ZMO0371 (Aspartate racemase), Zymomonas mobilis

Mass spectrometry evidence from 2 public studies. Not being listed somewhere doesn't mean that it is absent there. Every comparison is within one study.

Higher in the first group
  Zymomonas mobilis ZM4 cultures grown anaerobically | 50% hydrolysate vs minimal medium | 1.8x (n=3)
  Zymomonas mobilis ZM4 cultures grown anaerobically | 100% hydrolysate vs minimal medium | 1.8x (n=3)

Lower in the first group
  Zymomonas mobilis ZM4 cells grown in rich medium with glucose | aerobic vs anaerobic growth, rich medium, growth phase | 6.1x (n=3)
  Zymomonas mobilis ZM4 cells grown in rich medium with glucose | aerobic vs anaerobic growth, rich medium, stationary phase | 6.4x (n=3)
  Zymomonas mobilis ZM4 cells grown in minimal medium with glucose vs Zymomonas mobilis ZM4 cells grown in rich medium with glucose | minimal vs rich medium, anaerobic, growth phase | 2.3x (n=3)
  Zymomonas mobilis ZM4 cells grown in minimal medium with glucose vs Zymomonas mobilis ZM4 cells grown in rich medium with glucose | minimal vs rich medium, anaerobic, stationary phase | 3.2x (n=3)
  Zymomonas mobilis ZM4 cultures grown anaerobically | 0.6 M ethanol vs untreated minimal medium | 1.5x (n=3)
  Zymomonas mobilis ZM4 cultures grown anaerobically | 0.8 M ethanol vs untreated minimal medium | 1.9x (n=3)